**Equus caballus Asparagine--tRNA ligase, cytoplasmic (NARS1)**

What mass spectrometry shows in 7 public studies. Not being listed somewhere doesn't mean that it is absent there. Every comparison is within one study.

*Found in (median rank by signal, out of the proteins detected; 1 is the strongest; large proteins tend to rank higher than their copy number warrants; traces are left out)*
• myofibroblasts — #310 of 3200 (1 study)
• synovial fluid — #310 of 670 (1 study)
• right atrium — #850 of 3000 (1 study)
• left ventricle — #840 of 2700 (1 study)
• left atrium — #970 of 2800 (2 studies, 890 to 1100)
• superficial digital flexor tendon — #1300 of 4600 (1 study)
• articular cartilage — #1100 of 3000 (1 study)
• common digital extensor tendon — #1400 of 3800 (1 study)
• deep digital flexor tendon — #1400 of 3900 (1 study)
• endometrium — #1200 of 2000 (1 study)